# Proteome of human small intestinal 3D enteroids in organoid growth medium (rows 1–197 of 6317)

Human small intestinal enteroids were grown as three-dimensional structures in organoid growth medium containing Wnt3a, which favours a stem-cell-rich, proliferative state. Enteroids like these are normally cultured embedded in a basement-membrane-type matrix.

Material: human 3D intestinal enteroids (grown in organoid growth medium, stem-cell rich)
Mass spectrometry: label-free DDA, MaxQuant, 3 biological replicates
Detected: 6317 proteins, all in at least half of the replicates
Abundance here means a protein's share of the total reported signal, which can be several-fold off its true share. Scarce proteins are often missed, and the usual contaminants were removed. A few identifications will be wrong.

Rank	Gene	Name	Share (%)
1	KRT8	Keratin, type II cytoskeletal 8	3.8
2	KRT18	Keratin, type I cytoskeletal 18	2.2
3	ACTG1	Actin, cytoplasmic 2	2.1
4	GAPDH	Glyceraldehyde-3-phosphate dehydrogenase	1.3
5	ANXA2/ANXA2P2	Annexin A2	1.2
6	PKM	Pyruvate kinase PKM	1.1
7	KRT19	Keratin, type I cytoskeletal 19	1.1
8	MYH9	Myosin-9	0.96
9	H4C1	Histone H4	0.96
10	H2BC4/H2BC12/H2BC14/…	Histone H2B type 1-C/E/F/G/I	0.8
11	ENO1	Alpha-enolase	0.77
12	H3C15	Histone H3.2	0.76
13	FASN	Fatty acid synthase	0.75
14	PLEC	Plectin	0.73
15	HSP90B1	Endoplasmin	0.67
16	TUBB4B	Tubulin beta-4B chain	0.65
17	EEF1A1/EEF1A1P5	Elongation factor 1-alpha 1	0.65
18	TUBA1B	Tubulin alpha-1B chain	0.65
19	ACTN4	Alpha-actinin-4	0.64
20	H2AC25/H2AC4/H2AC7	Histone H2A type 3	0.64
21	LDHA	L-lactate dehydrogenase A chain	0.62
22	PGK1	Phosphoglycerate kinase 1	0.61
23	FLNB	Filamin-B	0.61
24	AHNAK	Neuroblast differentiation-associated protein AHNAK	0.53
25	HSP90AB1	Heat shock protein HSP 90-beta	0.53
26	HSPD1	60 kDa heat shock protein, mitochondrial	0.52
27	ALDOA	Fructose-bisphosphate aldolase A	0.5
28	HSPA8	Heat shock cognate 71 kDa protein	0.47
29	ATP5F1B	ATP synthase F(1) complex subunit beta, mitochondrial	0.45
30	LMNA	Prelamin-A/C	0.44
31	EEF2	Elongation factor 2	0.43
32	TPI1	Triosephosphate isomerase	0.42
33	PDIA3	Protein disulfide-isomerase A3	0.41
34	CLTC	Clathrin heavy chain 1	0.38
35	SPTAN1	Spectrin alpha chain, non-erythrocytic 1	0.38
36	CALR	Calreticulin	0.38
37	ATP5F1A	ATP synthase F(1) complex subunit alpha, mitochondrial	0.37
38	HSPA5	Endoplasmic reticulum chaperone BiP	0.37
39	ANXA4	Annexin A4	0.36
40	PPIA	Peptidyl-prolyl cis-trans isomerase A	0.35
41	TKT	Transketolase	0.34
42	P4HB	Protein disulfide-isomerase	0.33
43	S100A6	Protein S100-A6	0.33
44	GPI	Glucose-6-phosphate isomerase	0.32
45	IQGAP1	Ras GTPase-activating-like protein IQGAP1	0.31
46	SPTBN1	Spectrin beta chain, non-erythrocytic 1	0.3
47	DSP	Desmoplakin	0.3
48	VIL1	Villin-1	0.3
49	YWHAE	14-3-3 protein epsilon	0.29
50	YWHAZ	14-3-3 protein zeta/delta	0.29
51	KRT7	Keratin, type II cytoskeletal 7	0.28
52	HSP90AA1	Heat shock protein HSP 90-alpha	0.28
53	DPYSL2	Dihydropyrimidinase-related protein 2	0.28
54	RPS27A/UBC	Ubiquitin-ribosomal protein eS31 fusion protein	0.26
55	MYH14	Myosin-14	0.26
56	CFL1	Cofilin-1	0.26
57	PRKDC	DNA-dependent protein kinase catalytic subunit	0.25
58	VCP	Transitional endoplasmic reticulum ATPase	0.25
59	EPPK1	Epiplakin	0.25
60	PFN1	Profilin-1	0.24
61	PDIA4	Protein disulfide-isomerase A4	0.24
62	SLC25A6	ADP/ATP translocase 3	0.23
63	GANAB	Neutral alpha-glucosidase AB	0.23
64	GSTP1	Glutathione S-transferase P	0.23
65	HNRNPA2B1	Heterogeneous nuclear ribonucleoproteins A2/B1	0.23
66	DYNC1H1	Cytoplasmic dynein 1 heavy chain 1	0.23
67	LDHB	L-lactate dehydrogenase B chain	0.23
68	S100A11	Protein S100-A11	0.23
69	HNRNPK	Heterogeneous nuclear ribonucleoprotein K	0.22
70	HNRNPA1/HNRNPA1L2/HNRNPA1L3	Heterogeneous nuclear ribonucleoprotein A1	0.22
71	ACTC1/ACTA1	Actin, alpha cardiac muscle 1	0.22
72	H1-2	Histone H1.2	0.22
73	HSPA9	Stress-70 protein, mitochondrial	0.22
74	FLNA	Filamin-A	0.21
75	MDH2	Malate dehydrogenase, mitochondrial	0.21
76	NPM1	Nucleophosmin	0.21
77	PRDX1	Peroxiredoxin-1	0.2
78	SERPINB1	Leukocyte elastase inhibitor	0.2
79	H3C1/H3-4/H3-5	Histone H3.1	0.2
80	LRPPRC	Leucine-rich PPR motif-containing protein, mitochondrial	0.2
81	HSPG2	Basement membrane-specific heparan sulfate proteoglycan core protein	0.19
82	VDAC1	Non-selective voltage-gated ion channel VDAC1	0.19
83	EZR	Ezrin	0.19
84	ITGB4	Integrin beta-4	0.19
85	CSE1L	Exportin-2	0.18
86	CANX	Calnexin	0.18
87	ANXA5	Annexin A5	0.18
88	NID1	Nidogen-1	0.17
89	TAGLN2	Transgelin-2	0.17
90	UBA1	Ubiquitin-like modifier-activating enzyme 1	0.17
91	NCL	Nucleolin	0.17
92	RPN1	Dolichyl-diphosphooligosaccharide--protein glycosyltransferase subunit 1	0.16
93	PGAM1	Phosphoglycerate mutase 1	0.16
94	RPL4	Large ribosomal subunit protein uL4	0.16
95	ALDH2	Aldehyde dehydrogenase, mitochondrial	0.15
96	ALDOC	Fructose-bisphosphate aldolase C	0.15
97	XRCC5	X-ray repair cross-complementing protein 5	0.15
98	ATP1A1	Sodium/potassium-transporting ATPase subunit alpha-1	0.15
99	RPS4X	Small ribosomal subunit protein eS4, X isoform	0.15
100	CALM3/CALM2/CALM1	Calmodulin-3	0.15
101	PDIA6	Protein disulfide-isomerase A6	0.15
102	ANXA3	Annexin A3	0.15
103	CCT2	T-complex protein 1 subunit beta	0.15
104	JUP	Junction plakoglobin	0.14
105	HNRNPU	Heterogeneous nuclear ribonucleoprotein U	0.14
106	ACADVL	Very long-chain specific acyl-CoA dehydrogenase, mitochondrial	0.14
107	ITGA6	Integrin alpha-6	0.14
108	CLIC1	Chloride intracellular channel protein 1	0.14
109	PHB1	Prohibitin 1	0.14
110	XRCC6	X-ray repair cross-complementing protein 6	0.14
111	MVP	Major vault protein	0.14
112	HSPA1B/HSPA1A	Heat shock 70 kDa protein 1B	0.14
113	LGALS4	Galectin-4	0.13
114	RPL3	Large ribosomal subunit protein uL3	0.13
115	TCP1	T-complex protein 1 subunit alpha	0.13
116	ANXA6	Annexin A6	0.13
117	CCT3	T-complex protein 1 subunit gamma	0.13
118	RPLP0	Large ribosomal subunit protein uL10	0.13
119	SFN	14-3-3 protein sigma	0.13
120	ANXA1	Annexin A1	0.13
121	H1-5	Histone H1.5	0.12
122	GDI2	Rab GDP dissociation inhibitor beta	0.12
123	LMNB1	Lamin-B1	0.12
124	RPN2	Dolichyl-diphosphooligosaccharide--protein glycosyltransferase subunit 2	0.12
125	CTNNA1	Catenin alpha-1	0.12
126	PTBP1	Polypyrimidine tract-binding protein 1	0.12
127	CCT6A	T-complex protein 1 subunit zeta	0.12
128	IDH2	Isocitrate dehydrogenase [NADP], mitochondrial	0.12
129	HNRNPH1	Heterogeneous nuclear ribonucleoprotein H	0.12
130	GSN	Gelsolin	0.12
131	PHB2	Prohibitin-2	0.11
132	RPS3A	Small ribosomal subunit protein eS1	0.11
133	TST	Thiosulfate sulfurtransferase	0.11
134	ACTN1	Alpha-actinin-1	0.11
135	AGR2	Anterior gradient protein 2 homolog	0.11
136	TPM4	Tropomyosin alpha-4 chain	0.11
137	DHX9	ATP-dependent RNA helicase A	0.11
138	EIF4A1	Eukaryotic initiation factor 4A-I	0.11
139	CCT8	T-complex protein 1 subunit theta	0.11
140	MYL6	Myosin light polypeptide 6	0.11
141	PGD	6-phosphogluconate dehydrogenase, decarboxylating	0.11
142	RPSA	Small ribosomal subunit protein uS2	0.11
143	RPL7	Large ribosomal subunit protein uL30	0.11
144	NQO1	NAD(P)H dehydrogenase [quinone] 1	0.11
145	TUBB	Tubulin beta chain	0.11
146	TXN	Thioredoxin	0.11
147	CCT4	T-complex protein 1 subunit delta	0.1
148	CCT5	T-complex protein 1 subunit epsilon	0.1
149	EIF5A/EIF5AL1	Eukaryotic translation initiation factor 5A-1	0.1
150	HSD17B4	Peroxisomal multifunctional enzyme type 2	0.1
151	RPL8	Large ribosomal subunit protein uL2	0.1
152	ALDH1A1	Aldehyde dehydrogenase 1A1	0.1
153	PHGDH	D-3-phosphoglycerate dehydrogenase	0.1
154	RPL7A	Large ribosomal subunit protein eL8	0.1
155	RPS8	Small ribosomal subunit protein eS8	0.1
156	HNRNPM	Heterogeneous nuclear ribonucleoprotein M	0.099
157	LYZ	Lysozyme C	0.099
158	SND1	Staphylococcal nuclease domain-containing protein 1	0.099
159	TUFM	Elongation factor Tu, mitochondrial	0.098
160	VCL	Vinculin	0.098
161	HADHA	Trifunctional enzyme subunit alpha, mitochondrial	0.097
162	CCT7	T-complex protein 1 subunit eta	0.097
163	RPS2	Small ribosomal subunit protein uS5	0.096
164	ACO2	Aconitate hydratase, mitochondrial	0.096
165	NME2	Nucleoside diphosphate kinase B	0.095
166	EEF1G	Elongation factor 1-gamma	0.095
167	MYOF	Myoferlin	0.094
168	STIP1	Stress-induced-phosphoprotein 1	0.094
169	RACK1	Small ribosomal subunit protein RACK1	0.093
170	YWHAB	14-3-3 protein beta/alpha	0.093
171	HNRNPA3	Heterogeneous nuclear ribonucleoprotein A3	0.093
172	IDH1	Isocitrate dehydrogenase [NADP] cytoplasmic	0.093
173	ERO1A	ERO1-like protein alpha	0.092
174	RPL13	Large ribosomal subunit protein eL13	0.092
175	TPM3	Tropomyosin alpha-3 chain	0.092
176	RRBP1	Ribosome-binding protein 1	0.092
177	RPL5	Large ribosomal subunit protein uL18	0.092
178	CAT	Catalase	0.091
179	HNRNPL	Heterogeneous nuclear ribonucleoprotein L	0.091
180	PPIB	Peptidyl-prolyl cis-trans isomerase B	0.09
181	OAT	Ornithine aminotransferase, mitochondrial	0.089
182	KPNB1	Importin subunit beta-1	0.089
183	GOT2	Aspartate aminotransferase, mitochondrial	0.088
184	PRDX3	Thioredoxin-dependent peroxide reductase, mitochondrial	0.088
185	PRDX2	Peroxiredoxin-2	0.087
186	RPS3	Small ribosomal subunit protein uS3	0.087
187	RPS7	Small ribosomal subunit protein eS7	0.087
188	CAPNS1	Calpain small subunit 1	0.086
189	RPS9	Small ribosomal subunit protein uS4	0.086
190	MYL12B	Myosin regulatory light chain 12B	0.086
191	PRDX6	Peroxiredoxin-6	0.086
192	RAN	GTP-binding nuclear protein Ran	0.085
193	RPLP2	Large ribosomal subunit protein P2	0.084
194	PFKP	ATP-dependent 6-phosphofructokinase, platelet type	0.084
195	RPS5	Small ribosomal subunit protein uS7	0.083
196	RAB1B	Ras-related protein Rab-1B	0.083
197	PYGB	Glycogen phosphorylase, brain form	0.082

Cytokeratins 8, 18 and 19 dominate, with villin and desmoplakin confirming an epithelial identity. Core histones rank high, in keeping with a proliferative, stem-cell-rich culture.